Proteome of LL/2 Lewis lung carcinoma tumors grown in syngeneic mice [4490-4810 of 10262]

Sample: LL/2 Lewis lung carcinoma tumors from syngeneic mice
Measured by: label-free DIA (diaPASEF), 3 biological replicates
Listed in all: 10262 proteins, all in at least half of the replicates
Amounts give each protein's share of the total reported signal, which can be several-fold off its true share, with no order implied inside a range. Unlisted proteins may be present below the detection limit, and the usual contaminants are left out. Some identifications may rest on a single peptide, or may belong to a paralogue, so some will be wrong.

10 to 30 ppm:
Abhd10, Palmitoyl-protein thioesterase ABHD10, mitochondrial
Acad10, Acyl-CoA dehydrogenase family member 10
Acss2, Acetyl-coenzyme A synthetase, cytoplasmic
Agtrap, Type-1 angiotensin II receptor-associated protein
Aldh1l1, Cytosolic 10-formyltetrahydrofolate dehydrogenase
Ambp, Protein AMBP
Angel2, Protein angel homolog 2
App, Amyloid-beta precursor protein
Arhgap45, Rho GTPase-activating protein 45
Armc6, Armadillo repeat-containing protein 6
Ascc3, Activating signal cointegrator 1 complex subunit 3
Ate1, Arginyl-tRNA--protein transferase 1
Atl1, Atlastin-1
Atm, Serine-protein kinase ATM
Atxn7l3b, Ataxin-7-like protein 3B
Avl9, Late secretory pathway protein AVL9 homolog
B3glct, Beta-1,3-glucosyltransferase
B3gnt3, N-acetyllactosaminide beta-1,3-N-acetylglucosaminyltransferase 3
Bcar1, Breast cancer anti-estrogen resistance protein 1
Bckdk, Branched-chain alpha-ketoacid dehydrogenase kinase
Bcl10, B-cell lymphoma/leukemia 10
Becn1, Beclin-1
Brcc3dc, Lys-63-specific deubiquitinase BRCC36-like
Brd3, Bromodomain-containing protein 3
C1d, Nuclear nucleic acid-binding protein C1D
C1galt1, Glycoprotein-N-acetylgalactosamine 3-beta-galactosyltransferase 1
Camlg, Guided entry of tail-anchored proteins factor CAMLG
Cant1, Soluble calcium-activated nucleotidase 1
Ccm2, Cerebral cavernous malformations protein 2 homolog
Ccnh, Cyclin-H
Ccz1, Vacuolar fusion protein CCZ1 homolog
Cd200, OX-2 membrane glycoprotein
Cd274, Programmed cell death 1 ligand 1
Cd69, Early activation antigen CD69
Cdc34, Ubiquitin-conjugating enzyme E2 R1
Cenpv, Centromere protein V
Cep131, Centrosomal protein of 131 kDa
Cfb, Complement factor B
Champ1, Chromosome alignment-maintaining phosphoprotein 1
Chd1, Chromodomain-helicase-DNA-binding protein 1
Chek1, Serine/threonine-protein kinase Chk1
Ciao2b, Cytosolic iron-sulfur assembly component 2B
Cip2a, Protein CIP2A
Ckm, Creatine kinase M-type
Clasp1, CLIP-associating protein 1
Cldn5, Claudin-5
Cldnd1, Claudin domain-containing protein 1
Cln5, Bis(monoacylglycero)phosphate synthase CLN5
Cnot11, CCR4-NOT transcription complex subunit 11
Cnot3, CCR4-NOT transcription complex subunit 3
Cnpy3, Protein canopy homolog 3
Cnst, Consortin
Cog2, Conserved oligomeric Golgi complex subunit 2
Col5a1, Collagen alpha-1(V) chain
Coq6, Ubiquinone biosynthesis monooxygenase COQ6, mitochondrial
Cox19, Cytochrome c oxidase assembly protein COX19
Creg1, Protein CREG1
Dcxr, L-xylulose reductase
Dera, Deoxyribose-phosphate aldolase
Diablo, Diablo IAP-binding mitochondrial protein
Dido1, Death-inducer obliterator 1
Dip2b, Disco-interacting protein 2 homolog B
Dnajc1, DnaJ homolog subfamily C member 1
Dok2, Docking protein 2
Dpt, Dermatopontin
Dram2, DNA damage-regulated autophagy modulator protein 2
Dtd1, D-aminoacyl-tRNA deacylase 1
Dusp3, Dual specificity protein phosphatase 3
Dvl2, Segment polarity protein dishevelled homolog DVL-2
Edem3, ER degradation-enhancing alpha-mannosidase-like protein 3
Efemp1, EGF-containing fibulin-like extracellular matrix protein 1
Ehhadh, Peroxisomal bifunctional enzyme
Eif4a2, Eukaryotic initiation factor 4A-II
Elmod2, ELMO domain-containing protein 2
Elp6, Elongator complex protein 6
Eml1, Echinoderm microtubule-associated protein-like 1
Epdr1, Mammalian ependymin-related protein 1
Epn2, Epsin-2
Exoc6b, Exocyst complex component 6B
Exoc8, Exocyst complex component 8
F11r, Junctional adhesion molecule A
F3, Tissue factor
Fam111a, Serine protease FAM111A
Fam3a, Protein FAM3A
Farp1, FERM, ARHGEF and pleckstrin domain-containing protein 1
Fbln5, Fibulin-5
Fdx1, Adrenodoxin, mitochondrial
Fez2, Fasciculation and elongation protein zeta-2
Fgr, Tyrosine-protein kinase Fgr
Fnbp1l, Formin-binding protein 1-like
Fxyd1, Phospholemman
Gabarapl2, Gamma-aminobutyric acid receptor-associated protein-like 2
Galnt4, Polypeptide N-acetylgalactosaminyltransferase 4
Gapdhs, Glyceraldehyde-3-phosphate dehydrogenase, testis-specific
Gbp5, Guanylate-binding protein 5
Gcc1, GRIP and coiled-coil domain-containing protein 1
Gchfr, GTP cyclohydrolase 1 feedback regulatory protein
Gdap2, Ganglioside-induced differentiation-associated protein 2
Gfap, Glial fibrillary acidic protein
Gid8, Glucose-induced degradation protein 8 homolog
Gins3, DNA replication complex GINS protein PSF3
Gins4, DNA replication complex GINS protein SLD5
Gla, Alpha-galactosidase A
Glce, D-glucuronyl C5-epimerase
Glrx2, Glutaredoxin-2, mitochondrial
Gnl3l, Guanine nucleotide-binding protein-like 3-like protein
Gorasp1, Golgi reassembly-stacking protein 1
Gripap1, GRIP1-associated protein 1
Gtf2a2, Transcription initiation factor IIA subunit 2
Gtf3c2, General transcription factor 3C polypeptide 2
Hdac6, Protein deacetylase HDAC6
Helz, Probable helicase with zinc finger domain
Hmmr, Hyaluronan mediated motility receptor
Hrob, Homologous recombination OB-fold protein
Hsd11b1, 11-beta-hydroxysteroid dehydrogenase 1
Ifit3, Interferon-induced protein with tetratricopeptide repeats 3
Igfbp4, Insulin-like growth factor-binding protein 4
Impdh1, Inosine-5'-monophosphate dehydrogenase 1
Ints9, Integrator complex subunit 9
Ipo13, Importin-13
Iqsec1, IQ motif and SEC7 domain-containing protein 1
Iqsec2, IQ motif and SEC7 domain-containing protein 2
Isca2, Iron-sulfur cluster assembly 2 homolog, mitochondrial
Isyna1, Inositol-3-phosphate synthase 1
Itprip, Inositol 1,4,5-trisphosphate receptor-interacting protein
Kcnab1, Voltage-gated potassium channel subunit beta-1
Kdelr3, ER lumen protein-retaining receptor 3
Kdm2a, Lysine-specific demethylase 2A
Kgd4, Alpha-ketoglutarate dehydrogenase component 4
Kin, DNA/RNA-binding protein KIN17
L1cam, Neural cell adhesion molecule L1
Larp4, La-related protein 4
Lcp2, Lymphocyte cytosolic protein 2
Ldlrap1, Low density lipoprotein receptor adapter protein 1
Lias, Lipoyl synthase, mitochondrial
Lin7a, Protein lin-7 homolog A
Loxl3, Lysyl oxidase homolog 3
Lrch4, Leucine-rich repeat and calponin homology domain-containing protein 4
LRWD1, Leucine-rich repeat and WD repeat-containing protein 1
Ly6a, Lymphocyte antigen 6A-2/6E-1
Ly6c2, Lymphocyte antigen 6C2
Map3k2, Mitogen-activated protein kinase kinase kinase 2
Marcksl1, MARCKS-related protein
Mark3, MAP/microtubule affinity-regulating kinase 3
Mbnl3, Muscleblind-like protein 3
Meak7, MTOR-associated protein MEAK7
Med16, Mediator of RNA polymerase II transcription subunit 16
Med23, Mediator of RNA polymerase II transcription subunit 23
Mettl26, Methyltransferase-like 26
Mief1, Mitochondrial dynamics protein MID51
Mlh1, DNA mismatch repair protein Mlh1
Mlycd, Malonyl-CoA decarboxylase, mitochondrial
Mmab, Corrinoid adenosyltransferase MMAB
Mmp9, Matrix metalloproteinase-9
Morc2a, ATPase MORC2A
Mprip, Myosin phosphatase Rho-interacting protein
Mpz, Myelin protein P0
Mrm1, rRNA methyltransferase 1, mitochondrial
Mrm3, rRNA methyltransferase 3, mitochondrial
Mrpl42, Large ribosomal subunit protein mL42
Mrps18c, Small ribosomal subunit protein bS18m
Mtmr9, Myotubularin-related protein 9
Mtr, Methionine synthase
Myh7, Myosin-7
Naa20, N-alpha-acetyltransferase 20
Nbeal2, Neurobeachin-like protein 2
Ncdn, Neurochondrin
Ncor1, Nuclear receptor corepressor 1
Ndufa1, NADH dehydrogenase [ubiquinone] 1 alpha subcomplex subunit 1
Nedd1, Protein NEDD1
Nefm, Neurofilament medium polypeptide
Ngly1, Peptide-N(4)-(N-acetyl-beta-glucosaminyl)asparagine amidase
Nherf2, Na(+)/H(+) exchange regulatory cofactor NHE-RF2
Npr1, Atrial natriuretic peptide receptor 1
Nradd, Death domain-containing membrane protein NRADD
Nsun4, 5-cytosine rRNA methyltransferase NSUN4
Ntpcr, Cancer-related nucleoside-triphosphatase homolog
Nudt9, ADP-ribose pyrophosphatase, mitochondrial
Oasl1, 2'-5'-oligoadenylate synthase-like protein 1
Obsl1, Obscurin-like protein 1
Orc4, Origin recognition complex subunit 4
Otud6a, OTU domain-containing protein 6A
Otud7a, OTU domain-containing protein 7A
Oxr1, Oxidation resistance protein 1
Pank4, 4'-phosphopantetheine phosphatase
Paox, Peroxisomal N(1)-acetyl-spermine/spermidine oxidase
Patz1, POZ (BTB) and AT hook-containing zinc finger 1
Pcbp4, Poly(rC)-binding protein 4
Pcdh18, Protocadherin 18
Pcnx4, Pecanex-like protein 4
Pde3a, cGMP-inhibited 3',5'-cyclic phosphodiesterase 3A
Pex1, Peroxisomal ATPase PEX1
Pglyrp1, Peptidoglycan recognition protein 1
Phf14, PHD finger protein 14
Pih1d1, PIH1 domain-containing protein 1
Pik3r1, Phosphatidylinositol 3-kinase regulatory subunit alpha
Pip5k1a, Phosphatidylinositol 4-phosphate 5-kinase type-1 alpha
Plin1, Perilipin-1
Pltp, Phospholipid transfer protein
Plxnb3, Plexin-B3
Pmvk, Phosphomevalonate kinase
Pnpla6, Patatin-like phospholipase domain-containing protein 6
Polb, DNA polymerase beta
Polr1d, DNA-directed RNA polymerases I and III subunit RPAC2
Pomgnt1, Protein O-linked-mannose beta-1,2-N-acetylglucosaminyltransferase 1
Pop7, Ribonuclease P protein subunit p20
Ppp4r3b, Serine/threonine-protein phosphatase 4 regulatory subunit 3B
Prg2, Bone marrow proteoglycan
Prkab1, 5'-AMP-activated protein kinase subunit beta-1
Prkar2b, cAMP-dependent protein kinase type II-beta regulatory subunit
Prkci, Protein kinase C iota type
Prrc2c, Protein PRRC2C
Pstpip1, Proline-serine-threonine phosphatase-interacting protein 1
Ptprb, Receptor-type tyrosine-protein phosphatase beta
Q8VE95, UPF0598 protein C8orf82 homolog
Rab13, Ras-related protein Rab-13
Rabep1, Rab GTPase-binding effector protein 1
Rabl6, Rab-like protein 6
Rad1, Cell cycle checkpoint protein RAD1
Retsat, All-trans-retinol 13,14-reductase
Rft1, Man(5)GlcNAc(2)-PP-dolichol translocation protein RFT1
Rfx1, MHC class II regulatory factor RFX1
Rmnd1, Required for meiotic nuclear division protein 1 homolog
Rmnd5a, E3 ubiquitin-protein ligase RMND5A
Rnaseh2b, Ribonuclease H2 subunit B
Rnf14, E3 ubiquitin-protein ligase RNF14
Rnf7, RING-box protein 2
Rpl32-ps, Putative large ribosomal subunit protein eL32'
Rpl37, Large ribosomal subunit protein eL37
Sacs, Sacsin
Septin6, Septin-6
Sh3bgrl2, SH3 domain-binding glutamic acid-rich-like protein 2
Shcbp1, SHC SH2 domain-binding protein 1
Skap2, Src kinase-associated phosphoprotein 2
Slc14a1, Urea transporter 1
Slc23a2, Solute carrier family 23 member 2
Slc25a30, Kidney mitochondrial carrier protein 1
Slc29a3, Equilibrative nucleoside transporter 3
Slc30a6, Zinc transporter 6
Slc35b1, Solute carrier family 35 member B1
Slc35c1, GDP-fucose transporter 1
Slc38a10, Solute carrier family 38 member 10
Slc39a14, Metal cation symporter ZIP14
Slc49a4, Solute carrier family 49 member 4
Slc4a2, Anion exchange protein 2
Slc6a9, Sodium- and chloride-dependent glycine transporter 1
Smpd2, Sphingomyelin phosphodiesterase 2
Sorbs1, Sorbin and SH3 domain-containing protein 1
Sorbs3, Vinexin
Specc1l, Cytospin-A
Srebf1, Sterol regulatory element-binding protein 1
Srek1, Splicing regulatory glutamine/lysine-rich protein 1
Stk38, Serine/threonine-protein kinase 38
Stx16, Syntaxin-16
Stxbp5, Syntaxin-binding protein 5
Surf1, Surfeit locus protein 1
Suz12, Polycomb protein Suz12
Synj1, Synaptojanin-1
Taok1, Serine/threonine-protein kinase TAO1
Tbc1d4, TBC1 domain family member 4
Tbce, Tubulin-specific chaperone E
Tbck, TBC domain-containing protein kinase-like protein
Tcof1, Treacle protein
Tgfbr1, TGF-beta receptor type-1
Thada, tRNA (32-2'-O)-methyltransferase regulator THADA
Timm17a, Mitochondrial import inner membrane translocase subunit Tim17-A
Tinagl1, Tubulointerstitial nephritis antigen-like
Tinf2, TERF1-interacting nuclear factor 2
Tlr9, Toll-like receptor 9
Tmc4, Voltage-gated chloride channel TMC4
Tmem126b, Complex I assembly factor TMEM126B, mitochondrial
Tmem128, Transmembrane protein 128
Tmem164, Transmembrane protein 164
Tmem201, Transmembrane protein 201
TMEM229B, Transmembrane protein 229B
Tmem41b, Transmembrane protein 41B
Tnfaip8, Tumor necrosis factor alpha-induced protein 8
Tnfaip8l2, Tumor necrosis factor alpha-induced protein 8-like protein 2
Tomm40l, Mitochondrial import receptor subunit TOM40B
Tp53bp1, TP53-binding protein 1
Trim33, E3 ubiquitin-protein ligase TRIM33
Trim59, Tripartite motif-containing protein 59
Tspan14, Tetraspanin-14
Tsr2, Pre-rRNA-processing protein TSR2 homolog
Ttc39b, Tetratricopeptide repeat protein 39B
Ttc9c, Tetratricopeptide repeat protein 9C
Ttf2, Transcription termination factor 2
Ttpal, Alpha-tocopherol transfer protein-like
Tuba8, Tubulin alpha-8 chain
Txndc15, Thioredoxin domain-containing protein 15
Txnip, Thioredoxin-interacting protein
Ube2g1, Ubiquitin-conjugating enzyme E2 G1
Ube2j1, Ubiquitin-conjugating enzyme E2 J1
Ube2q1, Ubiquitin-conjugating enzyme E2 Q1
Ubl7, Ubiquitin-like protein 7
Ubr1, E3 ubiquitin-protein ligase UBR1
Ubtd1, Ubiquitin domain-containing protein 1
Upf2, Regulator of nonsense transcripts 2
Uprt, Uracil phosphoribosyltransferase homolog
Uqcc1, Ubiquinol-cytochrome c reductase complex assembly factor 1
Usp34, Ubiquitin carboxyl-terminal hydrolase 34
Usp48, Ubiquitin carboxyl-terminal hydrolase 48
Vamp4, Vesicle-associated membrane protein 4
Vps41, Vacuolar protein sorting-associated protein 41 homolog
Vps53, Vacuolar protein sorting-associated protein 53 homolog
Vti1a, Vesicle transport through interaction with t-SNAREs homolog 1A
Washc2, WASH complex subunit 2
Wdr33, pre-mRNA 3' end processing protein WDR33
Wdr70, WD repeat-containing protein 70
Wipi1, WD repeat domain phosphoinositide-interacting protein 1
Yif1b, Protein YIF1B
Ylpm1, YLP motif-containing protein 1
Ythdf1, YTH domain-containing family protein 1
Zbp1, Z-DNA-binding protein 1
Zc3h13, Zinc finger CCCH domain-containing protein 13
Zc3h18, Zinc finger CCCH domain-containing protein 18
Zfp36l2, mRNA decay activator protein ZFP36L2
Znf462, Zinc finger protein 462
Znf598, E3 ubiquitin-protein ligase ZNF598
Zng1, Zinc-regulated GTPase metalloprotein activator 1
Znhit6, Box C/D snoRNA protein 1